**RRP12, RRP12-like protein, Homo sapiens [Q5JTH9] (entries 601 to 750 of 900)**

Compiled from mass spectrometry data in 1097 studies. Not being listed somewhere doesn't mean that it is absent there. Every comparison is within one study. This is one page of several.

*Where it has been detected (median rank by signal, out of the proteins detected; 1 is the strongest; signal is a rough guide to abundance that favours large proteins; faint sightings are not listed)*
  synovial membrane — no. 3400 of 7000 (1 study)
  skin-derived mast cells — no. 2600 of 4100 (1 study)
  nasal epithelium ALI culture (Homo sapiens with Severe acute respiratory syndrome coronavirus 2) — no. 2700 of 4300 (1 study)
  glioblastoma cells — no. 3400 of 7200 (3 studies, 870 to 3800)
  skin organoid epidermis — no. 3400 of 7100 (1 study)
  DKFZ-BT40 cells — no. 3100 of 5600 (1 study)
  vertebra — no. 3100 of 5700 (1 study)
  microglia — no. 3500 of 7200 (1 study)
  liver — no. 3000 of 5200 (8 studies, middle half 2800 to 3200)
  nasal epithelium ALI culture — no. 2700 of 4300 (1 study)
  HK-2 cells (Homo sapiens with Severe acute respiratory syndrome coronavirus 2) — no. 2800 of 4300 (1 study)
  aortic smooth muscle cells — no. 3000 of 5300 (1 study)
  kidney cortex — no. 3300 of 6200 (1 study)
  adrenal gland — no. 3500 of 6900 (2 studies, 2800 to 4200)
  LX-2 cells — no. 3600 of 7300 (2 studies, 2600 to 4700)
  heart left ventricle — no. 3600 of 6800 (2 studies, 3500 to 3600)
  cultured adipocytes — no. 3400 of 6000 (1 study)
  mammary xenograft tumor (Homo sapiens with Mus musculus) — no. 4100 of 8100 (1 study)
  prefrontal cortex — no. 4200 of 8500 (1 study)
  lung tumor — no. 3400 of 5700 (4 studies, 1700 to 4700)
  oral squamous cell carcinoma — no. 3100 of 4600 (1 study)
  telencephalic organoids — no. 3600 of 5900 (1 study)
  iPSC-derived macrophages — no. 3400 of 5300 (3 studies, 2000 to 3500)
  blood neutrophils — no. 3400 of 5000 (1 study)
  2-cell embryo — no. 3800 of 6100 (1 study)
  white matter — no. 4100 of 6900 (1 study)
  double-positive cells — no. 4000 of 5800 (1 study)
  neurons — no. 4000 of 5800 (1 study)
  iPSC-derived dopaminergic neurons — no. 5500 of 8800 (1 study)

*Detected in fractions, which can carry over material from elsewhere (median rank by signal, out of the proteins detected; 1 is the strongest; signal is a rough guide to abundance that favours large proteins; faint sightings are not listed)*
  Huh7 cells, nucleus — no. 56 of 4200 (1 study)
  RPE1 cells, chromatin — no. 87 of 4600 (1 study)
  HCT116 cells, nucleoli — no. 59 of 970 (1 study)
  H1299 cells, nuclear inclusions — no. 150 of 3300 (1 study)
  HCT116 cells, membranes — no. 130 of 2400 (1 study)
  HL-60 cells, nucleus — no. 98 of 1300 (1 study)
  fibroblasts, nucleus — no. 240 of 6600 (1 study)
  fibroblasts, nucleus (Homo sapiens with Murine respirovirus) — no. 240 of 6600 (1 study)
  PNT2 cells, membranes — no. 180 of 3000 (1 study)
  HEK293T cells, microsomes — no. 300 of 6400 (1 study)
  foreskin fibroblasts, nucleus — no. 280 of 4500 (1 study)
  myeloma cell lines, cell surface — no. 130 of 850 (1 study)
  KBM-7 cells, chromatin — no. 250 of 3200 (1 study)
  HCT116 cells, nucleus — no. 250 of 3100 (4 studies, 200 to 460)
  ARH-77 cells, cell surface — no. 230 of 2500 (1 study)
  U2OS cells, microtubule-enriched residue — no. 250 of 2800 (1 study)
  HEK293 cells, Sarkosyl-soluble fraction — no. 270 of 3300 (1 study)
  RPMI 8226 cells, cell surface — no. 330 of 2900 (2 studies, 260 to 400)
  U2OS cells, nucleus — no. 370 of 3100 (1 study)
  IMR-90 cells, insoluble fraction — no. 580 of 7300 (1 study)
  SK-BR-3 cells, membranes — no. 340 of 2500 (1 study)
  Huh7 cells, cytoplasm — no. 530 of 5700 (1 study)
  HEK293T cells, REEP5-positive ER membrane vesicles — no. 430 of 3700 (1 study)
  pancreatic cancer cell lines, nucleus — no. 380 of 2800 (1 study)
  L363 cells, cell surface — no. 400 of 3000 (1 study)
  U2OS cells, chromatin — no. 480 of 3600 (2 studies, 230 to 730)
  SHEP21N cells, membranes — no. 460 of 3200 (1 study)
  HEK293 cells, chromatin — no. 570 of 4500 (1 study)
  BV-173 cells, cell surface — no. 460 of 2500 (1 study)
  EBV B lymphoblastoid cells, cell surface — no. 490 of 2700 (1 study)
  naive pluripotent stem cells, chromatin — no. 710 of 5600 (1 study)
  HEK293 cells, polysome fractions 11-20 — no. 470 of 2300 (1 study)
  HEK293 cells, polysome fractions 9-10 — no. 550 of 2900 (1 study)
  virions (Zaire ebolavirus with Homo sapiens) — no. 590 of 3300 (1 study)
  iPSC-derived cardiac fibroblast matrix, decellularized extracellular matrix — no. 790 of 5700 (1 study)
  AMO-1 cells, cell surface — no. 580 of 3000 (2 studies, 400 to 750)
  RPE1 cells, DNA-protein cross-links — no. 520 of 2200 (1 study)
  engineered vascular tissue, ECM-enriched extract (guanidine) — no. 990 of 7800 (1 study)
  HEK293 cells, nucleoplasm — no. 660 of 3400 (1 study)
  RS4;11 cells, cell surface — no. 580 of 2600 (1 study)
  SU-DHL-5 cells, chromatin — no. 660 of 3400 (1 study)
  KOPN-8 cells, cell surface — no. 550 of 2100 (1 study)
  PC-3 cells, extracellular vesicles — no. 730 of 3600 (1 study)
  BEL-1 cells, cell surface — no. 580 of 2300 (1 study)
  HEK293 cells, cytosol — no. 730 of 3500 (1 study)
  REH cells, cell surface — no. 610 of 2300 (1 study)
  HEK293F cells, nucleus — no. 930 of 5100 (1 study)
  iPSC-derived cortical neurons, insoluble fraction — no. 750 of 3200 (1 study)
  MDA-MB-231 cells, nucleus — no. 920 of 4600 (1 study)
  HAP1 cells, nucleus — no. 670 of 2400 (1 study)
  MIA PaCa-2 cells, membranes — no. 660 of 2300 (1 study)
  HCT116 cells, cytoplasm — no. 860 of 3200 (1 study)
  MM.1S cells, cell surface — no. 820 of 2900 (1 study)
  HEK293 cells, soluble fraction — no. 1100 of 4300 (1 study)
  metastatic melanoma tissue, extracellular vesicles — no. 1300 of 6000 (1 study)
  rhabdomyosarcoma cells, membranes — no. 1100 of 4500 (1 study)
  PC-3 cells, membranes — no. 1100 of 4600 (1 study)
  NCCIT cells, membranes — no. 990 of 3400 (1 study)
  LAPC-4 cells, extracellular vesicles — no. 1400 of 5600 (1 study)
  K562 cells, NP-40-soluble fraction — no. 1300 of 5400 (1 study)
  fibroblasts, organelles — no. 1800 of 6700 (1 study)
  fibroblasts, cytosol — no. 1800 of 6100 (1 study)
  glioblastoma cells, mitochondria-associated membranes — no. 2100 of 7500 (1 study)

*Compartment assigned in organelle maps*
  nucleus — U2OS cells, NCI-H1568 cells, NCI-H1975 cells, NCI-H2009 cells, NCI-H727 cells, Flp-In 293 cells, SGBS adipocytes, SGBS preadipocytes, iNeurons, CFBE41o- cells

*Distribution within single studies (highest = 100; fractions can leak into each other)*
  T47D cells 100, CAL-51 cells 89, MCF7 cells 68, HCC38 cells 64, down to HCC1419 cells 53
  induced pluripotent stem cells 100, cortical neurons 12, neural progenitor cells 11
  liver sinusoidal endothelial cells 100, hepatic stellate cells 78, Kupffer cells 28, hepatocytes 26
  EBV B lymphoblastoid cells cell surface 100, BV-173 cells cell surface 94, KOPN-8 cells cell surface 76, RS4;11 cells cell surface 74, down to TOM-1 cells cell surface 41
  Kasumi-1 cells 100, SKM-1 cells 92, KG-1 cells 84, HL-60 cells 81, down to MM1 cells 22
  A375 cells 100, G-361 cells 61, SH-4 cells 43, RPMI-7951 cells 39, down to SK-MEL-1 cells 31
  KYSE-270 cells 100, SU.86.86 cells 56, TT cells 37, COR-L24 cells 28
  2102Ep cells 100, embryonic stem cells 80, foreskin fibroblasts 7
  PNT2 cells membranes 100, SK-BR-3 cells membranes 65, Caco-2 cells membranes 27
  induced pluripotent stem cells 100, iPSC-derived endothelial cells 24, HUVEC 15
  HLE cells 100, HLF cells 82, HuH-1 cells 81, HepG2 cells 78, down to Huh7 cells 34
  SK-MEL-2 cells 100, NCI-H2030 cells 76, SK-MEL-147 cells 66, A431 cells 56, down to LPS141 cells 35
  PANC-1 cells 100, Panc 10.05 cells 91, MIA PaCa-2 cells 74, SW1990 cells 61, down to HPAC cells 55
  HLE cells 100, HuH-1 cells 81, HLF cells 81, PH5CH-LTm cells 79, down to Huh7 cells 34
  OVSAHO cells 100, ES-2 cells 82, NIH:OVCAR-3 cells 75, IGROV1 cells 63, down to SK-OV-3 cells 25
  MCF10A cells 100, BT-549 cells 70, MDA-MB-231 cells 46
  fractions of HEK293T cells: microsomes 100, REEP5-positive ER membrane vesicles 65, whole 39
  fractions of HEK293T cells: microsomes 100, SEC61b-positive ER membrane vesicles 49, whole 45
  fractions of MDA-MB-231 cells: small extracellular vesicles 100, blebbisomes 78, motile vesicles 51, large extracellular vesicles 41

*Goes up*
  CR-1-31-B (10 nM, 36 h) vs DMSO [human A375 melanoma cells]: 1.6× (n=4)
  CR-1-31-B (10 nM, 36 h) vs DMSO [BRAF-inhibitor-resistant human A375R melanoma cells selected with PLX4032]: 1.6× (n=4)
  adrenocortical tumour vs normal adrenal tissue [adrenal gland tissue from children]: 1.6× (n=32)
  Crohn's disease affected area vs control [ascending colon biopsies from pediatric patients]: 1.6× (n=32)
  EBV infection (2 days) vs uninfected [primary B cells isolated from human peripheral blood and cultured]: 2× (n=3)
  EBV infection (4 days) vs uninfected [primary B cells isolated from human peripheral blood and cultured]: 1.7× (n=3)
  EBV infection (7 days) vs uninfected [primary B cells isolated from human peripheral blood and cultured]: 1.5× (n=3)
  EBV infection (14 days) vs uninfected [primary B cells isolated from human peripheral blood and cultured]: 1.3× (n=3)
  anti-CD3/CD28 activation with IL-2 (24 h) vs unstimulated [human CD8+ T cells isolated from peripheral blood]: 5.4× (n=3)
  colorectal cancer tumor vs adjacent normal tissue [colon tissue from colorectal cancer patients]: 2.3× (n=45)
  colorectal adenocarcinoma vs matched benign colonic mucosa [colorectal adenocarcinoma tissue of colorectal cancer patients vs colonic mucosa of colorectal cancer patients]: 1.8× (n=15)
  60 days of differentiation vs undifferentiated stem cells [human neocortex-derived neuroepithelial stem cell cultures]: 1.6× (n=3)
  heat shock vs control [crude chromatin fraction of human HEK293 cells]: 1.8× (n=3)
  heat shock followed by recovery vs control [crude chromatin fraction of human HEK293 cells]: 1.8× (n=3)
  HCMV infection (72 h) vs mock, in wild-type cells [human HFF-1 foreskin fibroblasts]: 1.6× (n=4)
  iPSC 201B7 vs parental dermal fibroblasts [human induced pluripotent stem cells 201B7 vs human dermal fibroblasts HDF1388 in culture]: 2.6× (n=3)
  MYC-CCNT1 modRNA vs mock transfection, 48 h [human pluripotent stem cell-derived 2D cardiomyocytes]: 2.2×
  chronic BRAF-inhibitor resistant vs parental, both DMSO-treated [human K029A melanoma cells]: 1.7× (n=3)
  hepatocellular carcinoma tumor vs adjacent non-tumor tissue [liver tissue from patients with hepatocellular carcinoma]: 4.1× (n=124)
  hepatocellular carcinoma tumor vs adjacent non-tumorous liver [immune cell-depleted cell pellets (tumor, hepatocyte and stromal cells) from liver tissue of patients with hepatocellular carcinoma]: 2.7× (n=29)
  TGF-β1 vs untreated [human LX-2 hepatic stellate cell line lysates]: 1.6× (n=6)
  TGF-β1 vs untreated [conditioned medium of human LX-2 hepatic stellate cell line]: 1.6× (n=4)
  stimulation (anti-CD3/CD28, IL-12, IL-18, 18 h) vs IL-2 only [IL-2 expanded human MAIT cells isolated from blood and cultured]: 1.9× (n=4)
  PRLX-93936 (500 nM, 10 h) vs DMSO [human PANC-1 pancreatic cancer cells]: 1.6× (n=3)
  signet ring carcinoma cells vs non-cancerous epithelial cells [laser-microdissected cells from formalin-fixed prostate tissue of a patient with signet ring cell carcinoma]: 2× (n=3)
  12 h after enzymatic dissociation vs undissociated monolayer [human induced pluripotent stem cell-derived retinal pigment epithelium monolayers]: 1.5× (n=3)
  48 h after enzymatic dissociation vs undissociated monolayer [human induced pluripotent stem cell-derived retinal pigment epithelium monolayers]: 1.5× (n=3)
  chronic vs acute stimulation at day 6 [in vitro stimulated primary human T cells]: 2.3× (n=3)
  chronic vs acute stimulation at day 8 [in vitro stimulated primary human T cells]: 3.3× (n=3)
  H2O2 (60 min) vs untreated [chromatin fraction of human U2OS cells]: 2.1× (n=4)
  TBXT-inhibiting DARPin D4 vs control DARPin E3_5, both with non-targeting sgRNA [human UM-Chor1 chordoma cells expressing Cas9]: 2.1× (n=3)
  TBXT-inhibiting DARPin D4 vs control DARPin E3_5, both with IGFBP3 knockout [human UM-Chor1 chordoma cells expressing Cas9]: 1.9× (n=3)

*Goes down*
  22Rv1 prostate cancer cells vs benign RWPE-1 cells, both in MEM [human 22Rv1 prostate cancer cells vs human RWPE-1 benign prostate epithelial cells]: 1.7× (n=3)
  PTGES3 CRISPRi knockdown vs control sgRNA [human 22Rv1 prostate cancer cells expressing CRISPRi]: 1.6× (n=3)
  osteogenic induction for 14 days vs growth medium (day 0), mock control cells [human ASC/TERT1 adipose-derived mesenchymal stem cells carrying an empty vector]: 1.8× (n=3)
  24 h after induction vs uninduced, both DMSO vehicle [chromatin fraction of human BLaER1 cells]: 1.6× (n=3)
  prototypic OROV BeAn infection vs mock [brain organoids derived from human induced pluripotent stem cells]: 2.8× (n=3)
  day 43 vs day 0 of differentiation [human cerebral organoids derived from stem cells]: 1.9× (n=4)